## Bos taurus LMCD1, LIM and cysteine-rich domains protein 1

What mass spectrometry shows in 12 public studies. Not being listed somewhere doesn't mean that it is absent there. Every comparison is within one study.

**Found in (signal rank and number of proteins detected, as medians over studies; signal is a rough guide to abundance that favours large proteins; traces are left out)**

skeletal muscle: no. 150 of 590 (2 studies, 150 to 160)
longissimus thoracis muscle: no. 180 of 600 (1 study)
arcuate nucleus: no. 910 of 4300 (1 study)
granulosa cells: no. 1200 of 4100 (1 study)
anterior pituitary: no. 1200 of 3800 (1 study)
kidney: no. 2000 of 5200 (1 study)
MDBK cells (Bos taurus with Caprine alphaherpesvirus 1): no. 1800 of 3100 (1 study)
MDBK cells: no. 1900 of 3100 (1 study)
submandibular gland: no. 2100 of 3100 (1 study)

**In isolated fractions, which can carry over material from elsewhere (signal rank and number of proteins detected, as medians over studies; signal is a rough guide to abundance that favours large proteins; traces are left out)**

lens cortex, insoluble fraction: no. 88 of 1200 (1 study)
ovarian cortex, decellularized extracellular matrix: no. 200 of 1900 (1 study)
lens cortex, soluble fraction: no. 140 of 710 (1 study)
ovarian medulla, decellularized extracellular matrix: no. 350 of 2200 (1 study)

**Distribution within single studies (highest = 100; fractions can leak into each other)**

ovarian cortex decellularized extracellular matrix 100, ovarian medulla decellularized extracellular matrix 59, oviduct decellularized extracellular matrix 10, endometrium decellularized extracellular matrix 8

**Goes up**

TNFα/IL-6/sIL-6R cytokines vs untreated, in culture medium of knee articular cartilage explants from 1-2-week-old calves: quantified only in cytokines (n=3)

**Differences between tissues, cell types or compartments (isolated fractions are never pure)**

ovarian cortex vs ovarian medulla, in Bos taurus decellularized extracellular matrix: 1.7× higher (n=10)